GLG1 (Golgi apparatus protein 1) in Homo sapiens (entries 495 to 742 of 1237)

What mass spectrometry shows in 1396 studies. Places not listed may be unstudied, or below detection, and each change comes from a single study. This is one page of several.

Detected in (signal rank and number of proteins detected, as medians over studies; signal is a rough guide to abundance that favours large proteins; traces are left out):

  A549 cells (Homo sapiens with Severe acute respiratory syndrome coronavirus 2)  no. 1300 of 4100 (4 studies, 950 to 1800)
  MUTZ-3 cells  no. 1300 of 4200 (1 study)
  vertebra  no. 1500 of 5700 (1 study)
  SK-MEL-28 cells  no. 2100 of 11000 (1 study)
  K029A cells  no. 1700 of 6600 (1 study)
  colorectal adenoma  no. 1500 of 5200 (2 studies, 1100 to 1800)
  colon submucosa/wall  no. 1100 of 3000 (1 study)
  A375 cells  no. 1600 of 5800 (15 studies, middle half 780 to 2000)
  PLB-985 cells  no. 1600 of 5900 (1 study)
  MM.1S cells  no. 1600 of 5900 (5 studies, 920 to 3400)
  HPDE cells  no. 1000 of 2500 (1 study)
  testis  no. 1600 of 5700 (1 study)
  exocrine pancreas parenchyma  no. 1000 of 2500 (1 study)
  heart left ventricle  no. 1500 of 5500 (3 studies, 890 to 2400)
  SCC61 cells  no. 1200 of 3300 (1 study)
  peripheral blood leukocytes  no. 1300 of 4100 (1 study)
  THP-1 cells (Homo sapiens with Semliki Forest virus)  no. 1500 of 4900 (1 study)
  diffuse intrinsic pontine glioma cells  no. 1200 of 3300 (1 study)
  left ventricle  no. 1500 of 5000 (5 studies, 1300 to 2300)
  THP-1 macrophages  no. 1500 of 4800 (8 studies, middle half 1200 to 1800)
  kidney  no. 1300 of 3900 (5 studies, 1200 to 1700)
  SK-N-SH cells (Homo sapiens with Japanese encephalitis virus)  no. 1200 of 3200 (1 study)
  entorhinal cortex  no. 1500 of 4800 (1 study)
  3D intestinal model  no. 700 of 1100 (1 study)
  OCI cells  no. 1100 of 2900 (1 study)
  SK-BR-3 cells  no. 1600 of 5600 (3 studies, 1400 to 2600)
  WM239A cells  no. 1800 of 7200 (1 study)
  WPMY-1 cells  no. 1200 of 3100 (1 study)
  trophectoderm stem cells  no. 1200 of 3000 (1 study)
  PEER cells  no. 1200 of 3400 (1 study)
  epidermal keratinocytes  no. 1200 of 3400 (2 studies, 780 to 1700)
  LN-18 cells  no. 1000 of 2300 (1 study)
  pancreatic cancer cells  no. 1700 of 6300 (3 studies, 240 to 2300)
  ileal surface epithelium  no. 700 of 1100 (1 study)
  P12-ICHIKAWA cells  no. 1200 of 3300 (1 study)
  NCI-H660 cells  no. 2100 of 9500 (1 study)
  HT-1080 cells  no. 1500 of 5000 (5 studies, 490 to 2100)
  Flp-In T-REx 293 cells  no. 2000 of 8300 (1 study)
  CD34+ bone marrow cells  no. 1400 of 4100 (1 study)
  MCF10A cells  no. 1500 of 4500 (10 studies, middle half 1300 to 1600)
  frontal lobe  no. 1200 of 3000 (1 study)
  OPM-2 cells  no. 2000 of 8100 (1 study)
  oral squamous cell carcinoma  no. 1500 of 4600 (1 study)
  uterine fluid  no. 1100 of 2400 (1 study)
  bladder cancer cell lines  no. 1500 of 4900 (1 study)
  podocytes  no. 1100 of 2700 (2 studies, 890 to 1400)
  CD34+ hematopoietic stem/progenitor cells  no. 1800 of 7000 (1 study)
  Kasumi-1 cells  no. 1600 of 5200 (2 studies, 1200 to 2000)
  terminal ileum  no. 870 of 1500 (1 study)
  glomeruli  no. 1400 of 4000 (2 studies, 1100 to 1700)
  ERα-CALUX cells  no. 1500 of 4700 (1 study)
  MOLM-13 cells  no. 1900 of 7600 (2 studies, 1600 to 2300)
  kidney organoids  no. 1400 of 3800 (2 studies, 780 to 2000)
  sonicate fluid  no. 1200 of 2700 (1 study)
  breast cell lines  no. 1100 of 2300 (1 study)
  MV4-11 cells  no. 1800 of 6300 (6 studies, 620 to 3200)
  JeKo-1 cells  no. 1700 of 5500 (1 study)
  limbal epithelial stem cells  no. 1400 of 4100 (1 study)
  intestinal organoids  no. 780 of 1200 (2 studies, 420 to 1100)
  pancreatic tumor stroma  no. 990 of 1900 (1 study)
  anterior lens capsule  no. 1700 of 5500 (1 study)
  thyroid  no. 1000 of 1900 (1 study)
  differentiated SH-SY5Y cells  no. 820 of 1300 (1 study)
  tonsil  no. 1600 of 5000 (1 study)
  ACHN cells  no. 1300 of 3400 (1 study)
  T-REx-293 cells  no. 1900 of 7100 (2 studies, 1400 to 2400)
  blastocyst  no. 1700 of 5800 (1 study)
  regulatory T cells  no. 1300 of 3100 (1 study)
  Ramos cells  no. 1700 of 5500 (4 studies, 1300 to 2300)
  LX-2 cells  no. 1900 of 7300 (2 studies, 1900 to 2000)
  UM-UC-3 cells  no. 1500 of 4100 (2 studies, 1300 to 1600)
  Huh-7 Lunet cells  no. 1200 of 2700 (1 study)
  CD3+ T cells  no. 1300 of 3100 (1 study)
  keratinocytes  no. 1500 of 4200 (5 studies, 680 to 3100)
  pelvis  no. 1700 of 5400 (1 study)
  A549 cells (Homo sapiens with Influenza B virus)  no. 1700 of 5300 (1 study)
  SUIT-2.028 cells  no. 960 of 1700 (1 study)
  iPSC-derived cardiomyocyte differentiation culture  no. 1500 of 4400 (1 study)
  induced regulatory T cells  no. 1400 of 3500 (1 study)
  HCT-15 cells  no. 1800 of 5900 (2 studies, 1000 to 2500)
  UMRC-2 cells  no. 1100 of 2400 (1 study)
  MDA-MB-415 cells  no. 1500 of 4000 (1 study)
  SUIT-2 cells  no. 1100 of 2300 (2 studies, 840 to 1400)
  PNT1A cells  no. 1700 of 5300 (1 study)
  HCCLM3 cells  no. 1800 of 5800 (1 study)
  skin  no. 1400 of 3400 (9 studies, middle half 870 to 1700)
  H1975 cells  no. 1300 of 3000 (1 study)
  LN-229 cells  no. 1300 of 2900 (1 study)
  AML cells  no. 1800 of 5800 (4 studies, 640 to 2900)
  umbilical cord blood  no. 1100 of 2200 (1 study)
  H292 cells  no. 960 of 1700 (1 study)
  Hs68 cells  no. 800 of 1200 (1 study)
  CA1 region of hippocampus  no. 1700 of 5300 (1 study)
  conventional CD4+ T cells  no. 1300 of 3000 (1 study)
  germinal vesicle oocytes  no. 1900 of 6000 (1 study)
  HSB-2 cells  no. 1400 of 3300 (1 study)
  glomerulus  no. 1000 of 1900 (3 studies, 700 to 1000)
  memory T cells  no. 1800 of 5500 (1 study)
  endometrium  no. 1500 of 4000 (1 study)
  microglia  no. 2100 of 7200 (1 study)
  gingival fibroblasts (Homo sapiens with Human alphaherpesvirus 1)  no. 1700 of 5200 (1 study)
  oral squamous cell carcinoma tissue  no. 1000 of 1700 (1 study)
  H1299 cells  no. 2100 of 7300 (3 studies, 1700 to 2400)
  SK-N-BE(2) cells (Homo sapiens with Human alphaherpesvirus 3)  no. 1800 of 5600 (1 study)
  MNT-1 cells  no. 1900 of 5800 (2 studies, 750 to 3000)
  alveolar type 2 epithelial cells  no. 1300 of 2600 (1 study)
  iPSC-derived dopaminergic neurons  no. 2300 of 8800 (1 study)
  adipocytes  no. 1500 of 3700 (2 studies, 1000 to 2000)
  HMC3 cells  no. 2200 of 8100 (2 studies, 600 to 3900)
  ovary  no. 1500 of 3600 (2 studies)
  SK-N-SH cells (Homo sapiens with West Nile virus)  no. 1400 of 3200 (1 study)
  skin tumor  no. 2000 of 6500 (1 study)
  head and neck squamous cell carcinoma tumor  no. 2400 of 9200 (1 study)
  UT-7 cells  no. 1900 of 5900 (1 study)
  intermediate monocytes  no. 1600 of 4100 (1 study)
  22Rv1 cells  no. 1800 of 5200 (7 studies, 650 to 2600)
  CHLA-266 cells  no. 1300 of 2700 (1 study)
  exocrine pancreas  no. 1900 of 5800 (2 studies, 1600 to 2300)
  ABC-1 cells  no. 1500 of 3300 (1 study)
  left atrial appendage  no. 1200 of 2200 (1 study)
  jejunal enteroids  no. 2100 of 6700 (1 study)
  brain  no. 1900 of 5700 (2 studies, 1700 to 2100)
  cerebellum  no. 1600 of 3700 (3 studies, 1500 to 1600)
  esophagus  no. 1500 of 3400 (5 studies, 420 to 2200)
  tumor-associated macrophages  no. 1700 of 4700 (2 studies, 1700 to 1800)
  SK-N-BE(2) cells  no. 2100 of 6600 (2 studies, 1700 to 2500)
  OVCAR-8 cells  no. 2100 of 6600 (1 study)
  bone marrow  no. 1600 of 3800 (2 studies, 990 to 2200)
  trophoblast stem cells  no. 1900 of 5200 (2 studies, 1300 to 2400)
  LNCaP AI cells  no. 2100 of 6700 (1 study)
  HEK293T cells (Homo sapiens with Severe acute respiratory syndrome coronavirus 2)  no. 1900 of 5200 (1 study)
  pancreatic stroma  no. 1200 of 2000 (1 study)
  1321N1 cells  no. 2700 of 11000 (1 study)
  HMy2.C1R cells  no. 2300 of 7700 (1 study)
  BT-474 cells  no. 2000 of 5800 (4 studies, 1100 to 3800)
  NCI-H292 cells  no. 1200 of 2000 (1 study)
  LS174T cells  no. 1800 of 4700 (2 studies, 1500 to 2100)
  Huh7 cells (Homo sapiens with Dengue virus)  no. 1100 of 1800 (1 study)
  gastric tumor stroma  no. 1000 of 1500 (1 study)
  DLD-1 cells  no. 1700 of 4200 (8 studies, middle half 1500 to 2100)
  HepaRG cells  no. 1300 of 2300 (2 studies, 860 to 1700)
  ChiPS4 cells  no. 1600 of 3900 (1 study)
  liver metastasis  no. 2200 of 7000 (1 study)
  CCRF-CEM cells  no. 1600 of 3600 (1 study)
  RERF-LC-KJ cells  no. 1500 of 3300 (1 study)
  naive T cells  no. 2000 of 5400 (1 study)
  T cells  no. 1700 of 3900 (6 studies, 930 to 2000)
  platelets  no. 1500 of 3100 (3 studies, 1300 to 2200)
  SK-MEL-2 cells  no. 2200 of 6600 (1 study)
  JSQ-3 cells  no. 1500 of 3300 (1 study)
  A375R cells  no. 2000 of 5600 (1 study)
  hepatic progenitor cells  no. 1600 of 3400 (1 study)
  HFFF-TERT fibroblasts (Homo sapiens with human cytomegalovirus)  no. 2100 of 5800 (1 study)
  carotid atherosclerotic plaque  no. 1800 of 4400 (1 study)
  LUHMES cells  no. 1900 of 4700 (2 studies, 1600 to 2200)
  choroid plexus organoids  no. 2200 of 6300 (1 study)
  HEK293 cells  no. 2100 of 6100 (41 studies, middle half 1700 to 2500)
  sperm  no. 1900 of 4500 (6 studies, 590 to 2500)
  MDA-MB-231 cells  no. 1900 of 4600 (36 studies, middle half 1200 to 2200)
  ocular surface  no. 1100 of 1600 (1 study)
  SQ20B cells  no. 1600 of 3200 (1 study)
  IGROV1 cells  no. 2000 of 5200 (1 study)
  HPB-ALL cells  no. 1600 of 3200 (1 study)
  skin organoid epidermis  no. 2300 of 7100 (1 study)
  interventricular septum  no. 2100 of 5400 (1 study)
  2102Ep cells  no. 1600 of 3200 (1 study)
  femoral artery  no. 1700 of 3600 (1 study)
  bronchoalveolar lavage fluid  no. 1600 of 3300 (2 studies, 270 to 3000)
  NLF cells  no. 1700 of 3600 (1 study)
  monocytes  no. 1400 of 2600 (2 studies, 1400 to 1500)
  intestine  no. 1400 of 2600 (1 study)
  VL-17A cells  no. 2200 of 6100 (1 study)
  DAOY cells  no. 2200 of 5900 (2 studies, 1200 to 3100)
  SW480 and SW620 cells  no. 1700 of 3700 (1 study)
  iPSC-derived macrophages  no. 1900 of 4500 (4 studies, 1500 to 2900)
  MDA-MB-231-LM2 cells  no. 2100 of 5600 (1 study)
  right atrial appendage  no. 1800 of 3900 (1 study)
  subcutaneous adipose tissue  no. 1800 of 3900 (3 studies, 1300 to 3000)
  PL45 cells  no. 1400 of 2500 (1 study)
  visceral adipose tissue  no. 1400 of 2300 (1 study)
  liver  no. 2000 of 4800 (16 studies, middle half 1600 to 2300)
  carotid artery  no. 1300 of 2200 (1 study)
  H1688 cells  no. 1300 of 2200 (1 study)
  H441 cells  no. 2500 of 7600 (3 studies, 1000 to 2600)
  143B cells  no. 1900 of 4500 (1 study)
  urinary bladder  no. 2000 of 4600 (1 study)
  PC-3 cells  no. 2300 of 6400 (9 studies, middle half 1800 to 2700)
  THP-1 macrophages (Homo sapiens with Vaccinia virus)  no. 2500 of 7200 (1 study)
  OV81.2 cells  no. 2500 of 7200 (1 study)
  MOLT-16 cells  no. 1700 of 3400 (1 study)
  HEK293T cells  no. 2300 of 5800 (34 studies, middle half 1800 to 3200)
  MFM223 and MDA-MB-231 cells  no. 2500 of 6900 (1 study)
  low-density neutrophils  no. 1700 of 3200 (1 study)
  heart  no. 1900 of 4200 (3 studies, 1300 to 3100)
  786-O cells  no. 1400 of 2200 (1 study)
  BT12 cells  no. 1500 of 2400 (1 study)
  HCA2 fibroblasts  no. 1300 of 2000 (1 study)
  intracellular in epithelial cells (Pseudomonas aeruginosa with Homo sapiens)  no. 2000 of 4200 (1 study)
  myocardium  no. 2400 of 6000 (1 study)
  monocyte-derived mature dendritic cells  no. 1900 of 3900 (1 study)
  brown adipocytes  no. 1700 of 3100 (1 study)
  frontal cortex  no. 2000 of 4100 (3 studies, 1700 to 2900)
  SW480 cells  no. 2500 of 6700 (8 studies, middle half 1700 to 2700)
  HD-MB03 cells  no. 2000 of 4300 (2 studies, 1900 to 2200)
  appendix  no. 1400 of 2000 (1 study)
  leukemic stem/progenitor cells  no. 2700 of 7800 (1 study)
  Huh7 xenograft tumor (Homo sapiens with Mus musculus)  no. 2100 of 4400 (1 study)
  high-grade glioma  no. 1800 of 3500 (2 studies, 1500 to 2200)
  HEL92.1.7 cells  no. 2400 of 5800 (1 study)
  brainstem  no. 2000 of 4000 (1 study)
  SK-MEL-239 cells  no. 2200 of 4700 (1 study)
  circulating osteoprogenitor cells  no. 1700 of 2900 (1 study)
  blood neutrophils  no. 2000 of 3800 (7 studies, 590 to 2800)
  hepatocytes  no. 2100 of 4300 (6 studies, 1800 to 2800)
  prostate tumor orthograft (Homo sapiens with Mus musculus)  no. 1700 of 3000 (1 study)
  dental pulp stem cells  no. 2100 of 4400 (1 study)
  Caki-2 cells  no. 1800 of 3300 (1 study)
  A2780 cells  no. 2500 of 6100 (4 studies, 990 to 3100)
  2-cell embryo  no. 2500 of 6100 (1 study)
  451Lu cells  no. 2000 of 4000 (1 study)
  mobilized peripheral blood CD34+ cells  no. 2900 of 8300 (1 study)
  infrarenal aorta  no. 1600 of 2300 (1 study)
  bone marrow leukemic blasts  no. 1500 of 2200 (1 study)
  dorsolateral prefrontal cortex  no. 1700 of 2800 (1 study)
  T2 cells  no. 2200 of 4700 (1 study)
  neutrophils  no. 2000 of 3900 (2 studies, 840 to 3200)
  hippocampus  no. 2100 of 4200 (3 studies, 1800 to 2500)
  OMM2.3 cells  no. 1900 of 3300 (1 study)
  K562 cells  no. 2700 of 6500 (18 studies, middle half 2400 to 3400)
  RMG-1 cells  no. 1700 of 2500 (1 study)
  QBI-293 cells  no. 2700 of 7000 (1 study)
  H1792 cells  no. 1800 of 2900 (1 study)
  intestinal organoid monolayers (Homo sapiens with microbial community)  no. 2600 of 6300 (1 study)
  mature monocyte-derived dendritic cells  no. 2000 of 3800 (1 study)
  monocytes (Homo sapiens with Zika virus)  no. 1800 of 2800 (1 study)
  Flp-In 293 cells  no. 2900 of 7700 (1 study)
  SW1463 cells  no. 3100 of 8600 (1 study)
  ME-1 cells  no. 2500 of 5800 (1 study)
  colon cancer cells  no. 2600 of 6100 (1 study)
  skull bone marrow  no. 2200 of 4300 (1 study)
  SeAx cells  no. 2000 of 3500 (1 study)
  SU-DIPGXIII cells  no. 1700 of 2600 (1 study)
  Huh1 cells  no. 2600 of 5900 (2 studies, 1900 to 3300)
  olfactory bulb  no. 2000 of 3300 (1 study)
  H460 cells  no. 2300 of 4800 (2 studies, 1600 to 3100)
  vertebra bone marrow  no. 2500 of 5400 (1 study)
  JHOC-5 cells  no. 2800 of 6900 (2 studies, 2700 to 2900)
  monocyte-derived mature dendritic cells (Homo sapiens with Human alphaherpesvirus 2)  no. 2100 of 3900 (1 study)